yusF Uncharacterized protein YusF in Bacillus subtilis

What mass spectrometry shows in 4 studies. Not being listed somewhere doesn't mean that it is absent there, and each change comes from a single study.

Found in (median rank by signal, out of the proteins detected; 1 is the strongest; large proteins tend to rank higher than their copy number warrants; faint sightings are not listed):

• spores and germinating cells	no. 570 of 1500 (1 study)
• cultured cells	no. 1200 of 1900 (2 studies, 920 to 1500)
• pellicle biofilm	no. 1500 of 2500 (1 study)